Title: LAMA1 Laminin subunit alpha-1 in Homo sapiens [P25391]

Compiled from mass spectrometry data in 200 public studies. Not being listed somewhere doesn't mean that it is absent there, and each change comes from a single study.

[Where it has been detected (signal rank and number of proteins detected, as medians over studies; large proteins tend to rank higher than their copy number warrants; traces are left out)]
- midbrain organoids | rank 5 of 6300 (1 study)
- cardiac organoids | rank 58 of 3400 (1 study)
- hepatic progenitor cells | rank 65 of 3400 (1 study)
- hepatocyte-like cells | rank 65 of 3300 (1 study)
- embryo | rank 59 of 1200 (1 study)
- cerebral organoids | rank 190 of 7200 (4 studies, 32 to 4300)
- choroid plexus organoids | rank 200 of 6300 (1 study)
- trophoblast stem cells | rank 210 of 5200 (2 studies, 160 to 250)
- Huh7 cells (Homo sapiens with Severe acute respiratory syndrome coronavirus 2) | rank 220 of 4200 (1 study)
- endometrial organoids | rank 120 of 1100 (1 study)
- prostate tumor xenograft | rank 160 of 1500 (1 study)
- iPSC-derived astrocytes | rank 370 of 6900 (3 studies, 310 to 600)
- cortical neurons | rank 250 of 2200 (1 study)
- colon organoids | rank 410 of 4800 (2 studies, 61 to 760)
- colon goblet cells | rank 500 of 6800 (1 study)
- inner limiting membrane | rank 160 of 670 (1 study)
- embryonic stem cells | rank 550 of 6900 (5 studies, 440 to 3500)
- iPSC-derived cardiomyocyte differentiation culture | rank 440 of 4400 (1 study)
- intestinal organoid monolayers (Homo sapiens with microbial community) | rank 580 of 6300 (1 study)
- iPSC-derived cardiac cells | rank 650 of 6800 (1 study)
- pancreatic duct-like organoids | rank 590 of 5200 (2 studies, 560 to 620)
- colorectal cancer organoids | rank 650 of 6200 (1 study)
- iPSC-derived neurons | rank 710 of 7400 (2 studies, 530 to 900)
- epiretinal membrane | rank 290 of 1200 (1 study)
- iPSC-derived cardioids | rank 620 of 4600 (1 study)
- embryoid bodies | rank 780 of 7200 (1 study)
- kidney tubulointerstitium | rank 770 of 6800 (1 study)
- prostate cancer organoids | rank 800 of 7100 (1 study)
- trophectoderm-like cells | rank 880 of 8600 (1 study)
- induced hepatocytes | rank 740 of 5900 (1 study)
- placenta barrier model | rank 920 of 7000 (1 study)
- hESC-derived organoids | rank 940 of 7200 (1 study)
- lentoid bodies | rank 1000 of 8700 (1 study)
- naive pluripotent stem cells | rank 740 of 4300 (1 study)
- ovarian carcinoma | rank 770 of 4400 (1 study)
- ChiPS4 cells | rank 830 of 3900 (1 study)
- H9 embryonic stem cells | rank 930 of 4600 (1 study)
- skeletal muscle | rank 1000 of 4700 (3 studies, 340 to 2600)
- renal proximal tubular epithelial cells (Homo sapiens with BK polyomavirus) | rank 1300 of 7500 (1 study)
- renal proximal tubular epithelial cells | rank 1300 of 7500 (1 study)
- brainstem organoids | rank 830 of 3000 (1 study)
- kidney organoids | rank 970 of 3800 (2 studies, 550 to 1400)
- kidney cortex | rank 1200 of 6200 (1 study)
- iPSC-derived cardiomyocytes | rank 1300 of 6000 (7 studies, 270 to 2900)
- iPSC-derived astrocytes (Homo sapiens with JC polyomavirus) | rank 1500 of 7600 (1 study)
- kidney tubules | rank 1300 of 5000 (1 study)
- induced neurons | rank 1700 of 7800 (2 studies, 1400 to 1900)
- exocrine pancreas | rank 1600 of 6700 (1 study)
- iPSC-derived retinal pigment epithelium | rank 1700 of 7600 (1 study)
- heart | rank 960 of 2400 (2 studies, 810 to 1100)
- PEO1 cells | rank 1600 of 6300 (1 study)
- D283 Med cells | rank 2000 of 9600 (1 study)
- 2-cell embryo | rank 1600 of 6100 (1 study)
- germinal vesicle oocytes | rank 1700 of 6000 (1 study)
- neural progenitor cells | rank 1900 of 6700 (2 studies, 300 to 3500)
- melanoma | rank 2000 of 7400 (2 studies, 1500 to 2600)
- tumor | rank 1900 of 6200 (1 study)
- iPSC-derived endothelial cells | rank 2000 of 6700 (1 study)
- bile duct | rank 1700 of 4600 (1 study)
- KYSE-270 cells | rank 2300 of 8300 (1 study)
- MEL202 R625G-DEG cells | rank 2300 of 7900 (1 study)
- kidney | rank 1700 of 4200 (4 studies, 940 to 3100)
- mesenchymal stem cells | rank 2100 of 6300 (1 study)
- fibroblasts (Homo sapiens with Human betaherpesvirus 5) | rank 2300 of 6900 (1 study)
- blastocyst | rank 2100 of 5800 (1 study)
- MRC-5 cells | rank 1700 of 3500 (1 study)
- jejunal enteroids | rank 2400 of 6700 (1 study)
- pancreatic islets | rank 2500 of 6900 (1 study)
- induced pluripotent stem cells | rank 2600 of 7500 (14 studies, middle half 1100 to 4500)
- thyroid | rank 1300 of 1900 (1 study)
- thyroid gland | rank 1900 of 4100 (2 studies)
- BeWo b30 cells | rank 1900 of 4000 (1 study)
- iPSC-derived cortical neurons | rank 2100 of 4600 (1 study)
- stem cell-derived cerebral organoids | rank 2400 of 5600 (1 study)
- retinal pigment epithelium | rank 2700 of 7100 (1 study)
- neural stem cells | rank 2900 of 8400 (2 studies, 2300 to 3600)
- UPMM2 cells | rank 1800 of 3000 (1 study)
- meninges | rank 1800 of 3100 (1 study)
- H460 cells | rank 1800 of 3000 (1 study)
- medulloblastoma | rank 2900 of 7700 (2 studies, 1900 to 4000)
- WM-266-4 cells | rank 1700 of 2500 (1 study)
- urothelial cells (Homo sapiens with BK polyomavirus) | rank 3000 of 7500 (1 study)
- iPSC-derived midbrain progenitor cells | rank 2800 of 6700 (1 study)
- heart left ventricle | rank 1800 of 2500 (1 study)
- urothelial cells | rank 3100 of 7500 (1 study)
- stem cell-derived islets | rank 2400 of 4700 (1 study)
- craniopharyngioma | rank 2100 of 3600 (1 study)
- iPSC-derived neural cells | rank 3300 of 8300 (1 study)
- brainstem | rank 2400 of 4000 (1 study)
- OVCAR-3 cells | rank 3300 of 7300 (1 study)
- olfactory mucosa | rank 2300 of 3300 (1 study)
- neurons | rank 3100 of 5800 (1 study)
- fibroblasts | rank 3400 of 7000 (2 studies, 2600 to 4300)
- telencephalic organoids | rank 3200 of 5900 (1 study)
- white matter | rank 3500 of 6900 (1 study)
- HepG2 cells | rank 3900 of 8700 (2 studies, 3700 to 4100)
- OV231 cells | rank 3600 of 7200 (1 study)
- HEK293 cells | rank 4000 of 8900 (5 studies, 3200 to 6200)
- foreskin fibroblasts | rank 3600 of 7200 (1 study)
- OVCAR-8 cells | rank 3600 of 6600 (1 study)
- HFFF-TERT fibroblasts (Homo sapiens with human cytomegalovirus) | rank 3300 of 5800 (1 study)
- transplanted colon organoids | rank 3600 of 6700 (1 study)
- medulloblastoma tumor | rank 4100 of 8300 (1 study)
- double-positive cells | rank 3400 of 5800 (1 study)
- A-498 cells | rank 4000 of 7400 (1 study)
- SK-MEL-28 cells | rank 4800 of 11000 (1 study)
- pancreatic tumor | rank 4100 of 7600 (1 study)
- proximal tubular epithelial cells | rank 3700 of 6400 (1 study)
- prefrontal cortex | rank 4400 of 8500 (1 study)
- ovarian tumor | rank 4000 of 6800 (2 studies, 2800 to 5100)
- OV81.2 cells | rank 4100 of 7200 (1 study)
- 1321N1 cells | rank 5000 of 11000 (1 study)
- iPSC-derived neuronal cells | rank 4300 of 7600 (1 study)
- fibroblasts (Homo sapiens with human cytomegalovirus) | rank 4000 of 6600 (1 study)
- fibroblasts (Homo sapiens with Murine respirovirus) | rank 4300 of 7300 (1 study)
- substantia nigra | rank 3600 of 5200 (1 study)
- HEK293T cells | rank 4200 of 6700 (2 studies, 3200 to 5200)
- K029A cells | rank 4300 of 6600 (1 study)
- N/TERT-1 keratinocytes | rank 4400 of 6900 (1 study)
- MDA-MB-468 cells | rank 5600 of 11000 (1 study)
- A549 cells | rank 5000 of 8400 (2 studies, 3800 to 6100)
- GAMG cells | rank 4700 of 7400 (1 study)
- HFFF-TERT fibroblasts (Homo sapiens with Human betaherpesvirus 5) | rank 4800 of 7800 (1 study)
- IMR-90 cells | rank 4800 of 7500 (1 study)
- Merkel cell carcinoma xenograft tumor (Homo sapiens with Mus musculus) | rank 6200 of 11000 (1 study)
- U2OS cells | rank 5500 of 8000 (1 study)
- HCT116 cells | rank 7200 of 11000 (1 study)

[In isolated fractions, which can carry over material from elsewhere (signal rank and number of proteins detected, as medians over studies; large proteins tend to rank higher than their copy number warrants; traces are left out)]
- HEK293T cells, culture medium | rank 7 of 1600 (1 study)
- medulloblastoma cell lines, extracellular vesicles | rank 3 of 180 (1 study)
- Expi293F cells, extracellular vesicles | rank 21 of 2900 (1 study)
- induced pluripotent stem cells, culture medium | rank 24 of 1600 (1 study)
- blood vessel organoids, secretome | rank 14 of 510 (1 study)
- JEG-3 cells, extracellular vesicles | rank 38 of 1600 (1 study)
- JEG-3 cells, extracellular vesicles (Homo sapiens with Zika virus) | rank 40 of 1600 (1 study)
- 1411H cells, culture medium | rank 35 of 990 (1 study)
- Man-13 embryonic stem cells, culture medium | rank 67 of 2300 (1 study)
- adipose-derived stem cells, culture medium | rank 53 of 700 (1 study)
- HEK293T cells, extracellular vesicles | rank 94 of 2100 (3 studies, 91 to 100)
- colorectal cancer organoids, culture medium | rank 140 of 3700 (1 study)
- IGR37 cells, insoluble secretome fraction | rank 52 of 420 (1 study)
- cerebral cortex, microvessels | rank 200 of 6100 (1 study)
- Kelly cells, culture medium | rank 68 of 690 (1 study)
- NB-19 cells, culture medium | rank 76 of 750 (1 study)
- ASC52telo cells, extracellular vesicles | rank 210 of 3700 (1 study)
- brain microvessels, microvessels | rank 140 of 1600 (1 study)
- pancreatic stellate cells, culture medium | rank 140 of 1100 (1 study)
- keratinocytes, culture medium | rank 190 of 1400 (2 studies, 140 to 240)
- metastatic melanoma tissue, extracellular vesicles | rank 390 of 6000 (1 study)
- HBEC34-KT cells, culture medium | rank 380 of 5000 (1 study)
- HS-5 cells, culture medium | rank 250 of 1900 (1 study)
- iPSC-derived motor neurons, synaptosomes | rank 330 of 3300 (1 study)
- HEK293 cells, culture medium | rank 250 of 1900 (2 studies, 73 to 430)
- fibroblasts, culture medium | rank 170 of 620 (1 study)
- AC16 cells, extracellular vesicles | rank 340 of 2000 (1 study)
- kidney organoids, extracellular matrix | rank 470 of 3500 (1 study)
- kidney organoids, cellular fraction | rank 520 of 4100 (1 study)
- endometrial tumor, extracellular vesicles | rank 240 of 900 (1 study)
- iPSC-derived astrocytes, culture medium | rank 460 of 3100 (1 study)
- HNSCC cell lines, culture medium | rank 480 of 3000 (1 study)
- iPSC-derived astrocytes, extracellular vesicles | rank 570 of 2700 (1 study)
- HEK293T cells, SEC61b-positive ER membrane vesicles | rank 480 of 1700 (1 study)

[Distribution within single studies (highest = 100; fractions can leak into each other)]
- cortical neurons 100, induced pluripotent stem cells 3
- embryoid bodies 100, induced pluripotent stem cells 49, foreskin fibroblasts 23
- embryoid bodies 100, embryonic stem cells 45, foreskin fibroblasts 32
- embryoid bodies 100, embryonic stem cells 65, foreskin fibroblasts 51
- KYSE-270 cells 100, TT cells 3
- HuH-6 cells 100, SNU-182 cells 16, HLE cells 13, HepG2 cells 3, down to HuH-1 cells 1
- Huh-6 cells 100, SNU-182 cells 16, HLE cells 13, PH5CH-LTm cells 3, down to HuH-1 cells 1
- fractions of neural stem cells: nucleus 100, whole 28, cytosol 27
- fractions of HEK293T cells: REEP5-positive ER membrane vesicles 100, microsomes 29, whole 14
- fractions of HEK293T cells: SEC61b-positive ER membrane vesicles 100, microsomes 21, whole 11

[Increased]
- osteogenic induction for 14 days vs growth medium (day 0), mock control cells — human ASC/TERT1 adipose-derived mesenchymal stem cells carrying an empty vector — 3.8-fold (n=3)
- development group (neonates and infants) vs children and adults — brain microvessels isolated from post-mortem human cortex — 1.8-fold (n=10)
- interferon gamma (600 ng/ml, 48 h) vs DMSO vehicle control — colorectal cancer patient-derived organoid cells expanded in culture — 1.8-fold (n=3)
- Torin plus ATR inhibitor vs Torin alone — cultured human cells (FamC set) — 1.7-fold (n=4)
- Torin plus ATR inhibitor vs Torin alone — cultured human cells (FamB set) — 1.4-fold (n=4)
- embryoid bodies vs iPSCs — embryoid bodies differentiated from human hi12 iPSCs vs human hi12 induced pluripotent stem cells — 1.9-fold (n=3)
- embryoid body differentiation vs undifferentiated stem cells — embryoid bodies differentiated from human H9 embryonic stem cells vs human H9 embryonic stem cells — 2.2-fold (n=3)
- embryoid body differentiation vs undifferentiated stem cells — embryoid bodies differentiated from human HS980 embryonic stem cells vs human HS980 embryonic stem cells — 1.5-fold (n=3)
- MG132 (from 2 h after infection) vs no MG132, in vaccinia virus infection at 12 h — human HFFF-TERT fibroblasts — 1.9-fold (n=3)
- elesclomol with CuCl2 vs vehicle (DMSO) — human HT-1080 fibrosarcoma cells — 1.5-fold (n=3)
- RSL3 vs vehicle (DMSO) — human HT-1080 fibrosarcoma cells — 1.4-fold (n=3)
- replicative senescent vs proliferative, both ATP-supplemented — NP-40-insoluble fraction of human IMR90 lung fibroblasts — 1.9-fold (n=4)
- replicative senescence vs proliferative cells — human IMR90 lung fibroblasts — 1.6-fold (n=4)
- replicative senescence vs proliferative — human IMR90 lung fibroblasts — 1.7-fold (n=4)
- induced hepatocytes vs iPSCs, both control — induced hepatocytes differentiated from human iPSCs in culture vs human induced pluripotent stem cells — 7.9-fold (n=5)
- Ngn2-induced neurons (18 days) vs hiPSCs — human hiPSC-derived Ngn2-induced neurons vs human hiPSCs — 8.8-fold (n=2)
- day 1 vs day 0 of neuronal differentiation — H9 human embryonic stem cells differentiating into induced neurons by NGN2 induction — 11-fold (n=2)
- day 2 vs day 0 of neuronal differentiation — H9 human embryonic stem cells differentiating into induced neurons by NGN2 induction — 2.7-fold (n=2)
- day 4 vs day 0 of neuronal differentiation — H9 human embryonic stem cells differentiating into induced neurons by NGN2 induction — 1.9-fold (n=2)
- day 6 vs day 0 of neuronal differentiation — H9 human embryonic stem cells differentiating into induced neurons by NGN2 induction — 1.6-fold (n=2); this study has 8 more such comparisons
- iPSC 201B7 vs parental dermal fibroblasts — human induced pluripotent stem cells 201B7 vs human dermal fibroblasts HDF1388 in culture — quantified only in iPSC (n=3)
- day 3 of neuronal differentiation vs undifferentiated iPSCs — human KOLF2.1J iPSCs differentiated into neurons in culture — 2-fold (n=5)
- day 4 of differentiation vs day 0 iPSCs — human Ff-I01 iPSCs differentiated into hepatocyte-like cells in 2D culture — 1.6-fold (n=2)
- day 7 of differentiation vs day 0 iPSCs — human Ff-I01 iPSCs differentiated into hepatocyte-like cells in 2D culture — 1.9-fold (n=3)
- day 9 of differentiation vs day 0 iPSCs — human Ff-I01 iPSCs differentiated into hepatocyte-like cells in 2D culture — 4.1-fold (n=3)
- day 11 of differentiation vs day 0 iPSCs — human Ff-I01 iPSCs differentiated into hepatocyte-like cells in 2D culture — 7.2-fold (n=3); this study has 3 more such comparisons
- basal-out suspension culture vs Matrigel culture, both in differentiation medium for 6 days — human jejunal enteroids derived from adult stem cells — 2-fold (n=4)
- TGF-β1 (72 h) vs untreated — culture medium of human kidney PDGFRβ+ mesenchymal cells — 1.4-fold (n=3)
- squamous cell carcinoma vs adenocarcinoma — early-stage non-small cell lung cancer tumours — 1.8-fold (n=32)
- HPV8-E7 wild type vs empty vector — culture supernatant of human N/TERT keratinocytes grown on fibronectin — quantified only in HPV8-E7 wt (n=6)
- olaparib plus abiraterone vs olaparib alone (24 h) — patient-derived organoids from metastatic prostate cancer (line B110L) — 1.6-fold (n=2)
- day 3 vs day 0 of neuronal induction, 3D culture — human ReNcell neural stem cells differentiated into neurons — 2.2-fold (n=2)
- day 8 vs day 0 of neuronal induction, 3D culture — human ReNcell neural stem cells differentiated into neurons — 2.5-fold (n=2)
- day 18 vs day 0 of neuronal induction, 3D culture — human ReNcell neural stem cells differentiated into neurons — 3.2-fold (n=2)
- 48 h after enzymatic dissociation vs undissociated monolayer — human induced pluripotent stem cell-derived retinal pigment epithelium monolayers — 2.2-fold (n=3)
- 4 days vs 0 min of differentiation — human pluripotent stem cells differentiating into cerebral organoids — 1.3-fold (n=4)
- 8 days vs 0 min of differentiation — human pluripotent stem cells differentiating into cerebral organoids — 1.3-fold (n=4)
- semantic dementia vs non-demented controls — laser-microdissected grey matter of temporal cortex from human post-mortem brain — 2.4-fold (n=22)
- GRASP55 knockout vs wild type — secreted proteins in culture medium of human WI-26 fibroblasts — 3-fold (n=4)

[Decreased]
- CHIR99021 vs untreated — concentrated conditioned medium of human bone marrow-derived multipotent stromal cells cultured in serum-free medium — 1.6-fold (n=4)
- triple-negative breast tumor vs matched adjacent non-tumor tissue — surgically resected breast tissue from patients with triple-negative breast cancer — 2.6-fold (n=9)
- cortical organoids (IDMA medium) vs undifferentiated iPSCs — 10-week cortical organoids differentiated from human induced pluripotent stem cells vs human induced pluripotent stem cells (UCLiOO017-A-1 line) — quantified only in iPSC (n=3)
- KRAS G13D vs wild-type KRAS expression — human HEK293 Flp-In T-REx cells with tetracycline-induced KRAS-APEX2 fusion — 1.5-fold (n=3)
- hypoxia (1% O2, 1 week) vs normoxia (21% O2) — human HEK293 wild-type cells — 2.2-fold (n=3)
- doxycycline-induced AFG3L2 E408Q vs uninduced (DMSO) — human HEK cells with inducible His-tagged AFG3L2 — 1.6-fold (n=5)
- doxycycline-induced SPG7 E409Q vs uninduced (DMSO) — human HEK cells with inducible His-tagged SPG7 — 2.5-fold (n=5)
- chronic heat stress 39 °C for 1 day vs 37 °C, wild type — human HEK293T cells — 2.4-fold (n=3)
- chronic heat stress 39 °C for 1 day vs 37 °C, Hsp90α knockout — human HEK293T cells — 1.6-fold (n=3)
- chronic heat stress 39 °C for 4 days vs 37 °C, Hsp90α knockout — human HEK293T cells — 2.6-fold (n=3)
- abasic-modified miR-34a vs negative control siRNA — human HEK293T cells — 1.3-fold (n=5)
- HNF4A DNA-binding domain deletion vs wild type, at day 9 — hepatic progenitor cells (day 9 of differentiation) derived from human embryonic stem cells — 4.3-fold (n=4)
- HNF4A SUMO consensus motif mutant (K365R, D367A) vs wild type, at day 9 — hepatic progenitor cells (day 9 of differentiation) derived from human embryonic stem cells — 2.6-fold (n=4)
- HNF4A DNA-binding domain deletion vs wild type, at day 16 — immature hepatocytes (day 16 of differentiation) derived from human embryonic stem cells — 2.5-fold (n=4)
- MVA infection (8 h) vs mock-infected — human HFFF-TERT telomerase-immortalised foreskin fibroblasts — 2.2-fold (n=2)
- MVA infection (18 h) vs mock-infected — human HFFF-TERT telomerase-immortalised foreskin fibroblasts — 2.2-fold (n=2)
- MVA infection with cytosine arabinoside (18 h) vs mock-infected — human HFFF-TERT telomerase-immortalised foreskin fibroblasts — 2.4-fold (n=2)
- Inflachromene (5 days) vs untreated — proliferative early-passage human IMR90 lung fibroblasts — 1.7-fold (n=3)
- 9 days of differentiation vs undifferentiated iPSCs — human iPSC-derived NGN2-induced glial-free excitatory neurons (igNeurons) differentiated from iPSCs — 8.7-fold (n=3)
- day 40 neurons vs undifferentiated iPSCs — human iPSC-derived NGN2-induced glial-free excitatory neurons (igNeurons) differentiated from iPSCs — 8.7-fold (n=3)
- day 7 of neuronal induction vs undifferentiated iPSCs — human iPSC-derived cells carrying doxycycline-inducible NGN2, cultured feeder-free — 4.5-fold (n=3)
- TNFα and IL-1β stimulation (14 days) vs unstimulated — small extracellular vesicles from the supernatant of human iPSC-derived astrocytes — 4.4-fold (n=5)
- day 17 of differentiation vs day 0 — human induced pluripotent stem cells differentiated into keratinocytes in culture — 1.7-fold (n=5)
- day 7 of neuronal differentiation vs undifferentiated iPSCs — human KOLF2.1J iPSCs differentiated into neurons in culture — 9.4-fold (n=5)
- day 10 of neuronal differentiation vs undifferentiated iPSCs — human KOLF2.1J iPSCs differentiated into neurons in culture — 14-fold (n=5)
- day 14 of neuronal differentiation vs undifferentiated iPSCs — human KOLF2.1J iPSCs differentiated into neurons in culture — 16-fold (n=5)
- day 21 of neuronal differentiation vs undifferentiated iPSCs — human KOLF2.1J iPSCs differentiated into neurons in culture — 9.2-fold (n=5)
- day 28 of neuronal differentiation vs undifferentiated iPSCs — human KOLF2.1J iPSCs differentiated into neurons in culture — 3.3-fold (n=5)
- apical-out suspension culture vs Matrigel culture, both in differentiation medium for 6 days — human jejunal enteroids derived from adult stem cells — 2.9-fold (n=4)
- chronic BRAF-inhibitor resistant vs parental, both DMSO-treated — human K029A melanoma cells — 10-fold (n=3)
- IGF1 supplementation vs none, day 3 of differentiation — primary human myotubes differentiated in culture from skeletal muscle myoblasts in serum-free medium — 2.5-fold (n=4)
- IGF1 supplementation vs none, day 7 of differentiation — primary human myotubes differentiated in culture from skeletal muscle myoblasts in serum-free medium — 2.7-fold (n=4)
- IGF1 supplementation vs none, day 10 of differentiation — primary human myotubes differentiated in culture from skeletal muscle myoblasts in serum-free medium — 2.6-fold (n=4)
- DNMT3L knockout vs wild type — chromatin-enriched fraction of human H9 naive pluripotent stem cells — 3-fold (n=3)
- wheldone (1 µM, 24 h) vs DMSO — human OV231 ovarian cancer cells — 1.6-fold (n=3)
- SHP099 vs DMSO — conditioned medium of human pancreatic stellate cells — 1.9-fold (n=3)
- 2% DMSO vs N2B27 medium without DMSO — human naive pluripotent stem cells differentiated in 2D culture toward trophectoderm — 2.5-fold
- BAP1 overexpression vs control — trophoblast organoids derived from human trophoblast stem cells — 1.6-fold (n=3)

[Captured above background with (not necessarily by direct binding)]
- biotinylated glycoproteins vs non-biotinylated background, parental cells — culture medium of human 293T cells — quantified only in PAR secretome (n=4)
- StcE E447D pull-down vs unenriched lysate — StcE E447D mucin pull-downs from human OVCAR-3 ovarian cancer cell lysate vs human OVCAR-3 ovarian cancer cell lysate — 210-fold (n=3)
- endocytosed biotinylated capture vs control capture, hypoxia — streptavidin pull-downs from patient-derived glioblastoma culture U3047MG — 17-fold (n=3)

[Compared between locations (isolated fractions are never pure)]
- P1 subpopulation vs unfractionated bulk sEVs — Homo sapiens cardiac progenitor cells extracellular vesicles — quantified only in Bulk sEVs (n=4)
- P2 subpopulation vs unfractionated bulk sEVs — Homo sapiens cardiac progenitor cells extracellular vesicles — 9-fold higher (n=4)
- P1 vs P2 subpopulation — small extracellular vesicles from human cardiac progenitor cell cultures, SEC-separated — quantified only in P2 middle (n=4)
- P3 vs P2 subpopulation — small extracellular vesicles from human cardiac progenitor cell cultures, SEC-separated — 6.4-fold lower (n=4)
- fibroblasts vs iPSCs — Homo sapiens — 2.1-fold lower (n=3)
- foreskin fibroblasts vs H9 embryonic stem cells — Homo sapiens — 1.4-fold lower (n=3)
- microsomes vs cell lysate — human HEK293T cells expressing cleavable epitope-tagged SEC61b — 1.8-fold higher (n=3)
- extracellular vesicle fraction vs soluble factor fraction — serum-free conditioned medium of human MRC5 lung fibroblasts — 14-fold higher (n=5)
- nucleus vs whole cell input — human neural stem cells — 3.5-fold higher (n=4)
- nucleus vs cytosol — human neural stem cells — 3.7-fold higher (n=4)
- islets vs exocrine tissue, non-pregnant — Homo sapiens — 1.8-fold lower (n=6)